## MICOS complex subunit (APOO) in Sus scrofa [K7GPW3]

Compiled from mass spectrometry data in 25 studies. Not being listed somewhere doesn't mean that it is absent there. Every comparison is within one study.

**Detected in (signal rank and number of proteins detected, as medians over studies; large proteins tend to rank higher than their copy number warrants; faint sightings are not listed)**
- oocytes  rank 66 of 1700 (1 study)
- left atrium  rank 600 of 5200 (1 study)
- heart  rank 410 of 2400 (1 study)
- sperm  rank 350 of 1500 (2 studies, 290 to 410)
- right ventricle  rank 660 of 5000 (1 study)
- left ventricle  rank 670 of 5000 (1 study)
- right atrium  rank 700 of 5200 (1 study)
- skeletal muscle  rank 540 of 3000 (1 study)
- sperm  rank 450 of 1700 (1 study)
- longissimus dorsi muscle  rank 900 of 5100 (1 study)
- heart left ventricle  rank 660 of 2400 (2 studies, 540 to 780)
- caudate nucleus  rank 1200 of 5100 (1 study)
- pancreatic ductal organoids  rank 1600 of 8300 (1 study)
- heart  rank 700 of 1400 (1 study)
- glomerulus  rank 700 of 1400 (1 study)
- pancreas  rank 1800 of 6500 (2 studies, 1400 to 2100)
- lung  rank 1900 of 6100 (1 study)
- cerebral cortex  rank 1700 of 4600 (1 study)
- pituitary gland  rank 2100 of 6400 (1 study)
- kidney  rank 1500 of 3300 (1 study)
- anterior pituitary cells  rank 2100 of 6400 (1 study)
- liver  rank 2000 of 5600 (1 study)
- jejunum  rank 1600 of 3500 (1 study)
- cecum  rank 1800 of 3500 (1 study)
- lung  rank 2300 of 4600 (1 study)
- granulosa cells  rank 2400 of 4300 (1 study)
- ileum  rank 2200 of 3300 (1 study)

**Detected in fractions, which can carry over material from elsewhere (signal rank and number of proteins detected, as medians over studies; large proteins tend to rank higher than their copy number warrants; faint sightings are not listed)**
- gastric parietal cells, stimulation-associated vesicles  rank 650 of 2400 (1 study)